Phage tail protein (PA0626), Pseudomonas aeruginosa [G3XD65]

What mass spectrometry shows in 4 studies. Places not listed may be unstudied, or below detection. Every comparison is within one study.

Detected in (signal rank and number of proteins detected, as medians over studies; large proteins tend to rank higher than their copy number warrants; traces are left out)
- cultured cells (Pseudomonas aeruginosa with Pseudomonas phage WCHPA-P1); no. 2400 of 3400 (1 study)

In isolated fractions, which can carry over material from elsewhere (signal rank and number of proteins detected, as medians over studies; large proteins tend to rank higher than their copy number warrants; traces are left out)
- cultured cells, extracellular vesicles; no. 140 of 1500 (2 studies, 61 to 220)

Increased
- carbenicillin (4 h) vs untreated 4 h control [Pseudomonas aeruginosa clinical isolate LESB58 grown in cation-adjusted Mueller-Hinton broth]: 21x (n=4)